== Drosophila melanogaster ari-1 E3 ubiquitin-protein ligase ariadne-1 [Q94981] ==

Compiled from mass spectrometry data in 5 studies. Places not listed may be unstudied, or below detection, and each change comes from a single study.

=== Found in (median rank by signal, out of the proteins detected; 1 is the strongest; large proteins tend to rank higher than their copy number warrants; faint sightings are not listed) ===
  prepupa	#2000 of 6900 (1 study)
  preblastoderm embryo extract	#1400 of 2500 (1 study)
  larva	#2700 of 5100 (2 studies, 2000 to 3400)
  testis	#4000 of 5700 (1 study)

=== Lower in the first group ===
  salm knockdown vs wild type — indirect flight muscles of adult Drosophila melanogaster — 2.2x (n=2)
  POLγ exonuclease-deficient mtDNA mutator vs tamas wild-type control — whole third instar Drosophila melanogaster larvae — 1.7x (n=4)